Snapin (SNARE-associated protein Snapin), Rattus norvegicus [P60192]

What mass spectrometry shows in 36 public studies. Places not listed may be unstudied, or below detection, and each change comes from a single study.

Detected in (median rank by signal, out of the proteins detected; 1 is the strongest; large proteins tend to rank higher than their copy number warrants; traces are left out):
NR8383 macrophages  rank 760 of 1300 (1 study)
spinal cord  rank 1700 of 5500 (4 studies, 960 to 3100)
cardiac fibroblasts  rank 1200 of 2800 (1 study)
C6 cells  rank 890 of 1300 (1 study)
cerebellar white matter  rank 2100 of 4900 (1 study)
spermatocytes  rank 2000 of 4300 (1 study)
Sertoli cells  rank 2100 of 4400 (1 study)
spleen  rank 1600 of 2600 (1 study)
spermatids  rank 2100 of 4200 (1 study)
INS-1 832/13 cells  rank 1900 of 3200 (1 study)
PC12 cells  rank 2100 of 3900 (1 study)
NR8383 cells  rank 2000 of 3700 (2 studies, 860 to 3100)
cardiomyocytes  rank 2000 of 3500 (2 studies, 1500 to 2500)
kidney tubules  rank 2600 of 5900 (1 study)
lateral septum  rank 2200 of 3800 (1 study)
testis  rank 2000 of 2900 (3 studies, 2000 to 3100)
glomerulus  rank 2900 of 6200 (1 study)
cerebellum molecular layer  rank 2700 of 5100 (1 study)
bone marrow mesenchymal stromal cells  rank 3200 of 7300 (1 study)
kidney  rank 3100 of 6200 (4 studies, 2000 to 3100)
primitive heart tube  rank 3400 of 7100 (1 study)
liver  rank 2800 of 4600 (3 studies, 1300 to 4300)
heart primordium  rank 3600 of 7200 (1 study)
INS-1E cells  rank 4400 of 10000 (1 study)
hippocampus  rank 3700 of 6800 (4 studies, 3100 to 4800)
cortical neurons  rank 3100 of 4700 (1 study)
frontal cortex  rank 4000 of 6700 (1 study)
left ventricle  rank 3700 of 5400 (1 study)
right atrium  rank 3800 of 5700 (1 study)
neurointermediate lobe of pituitary  rank 4400 of 7400 (2 studies, 4100 to 4700)
left atrium  rank 3900 of 5600 (1 study)

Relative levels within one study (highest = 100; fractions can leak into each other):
fractions of INS-1E cells: cytoplasm 100, whole 31, membranes 16, nucleus 8

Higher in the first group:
ATG5 knockout vs wild type [rat PC12 cells (total cell lysate)]: 3.1x (n=3)

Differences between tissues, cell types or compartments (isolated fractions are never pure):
cytoplasm vs total lysate [Rattus norvegicus INS-1E cells]: 2.3x higher (n=3)
membrane fraction vs total lysate [Rattus norvegicus INS-1E cells]: 2.4x lower (n=3)
nucleus vs total lysate [Rattus norvegicus INS-1E cells]: 3.9x lower (n=3)

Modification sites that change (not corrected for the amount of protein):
T14 phosphorylation (P60192): myocardial hypertrophy and fibrosis model vs control [rat cardiac cells in an in vitro model of myocardial hypertrophy and fibrosis]: 1.9x lower (n=3)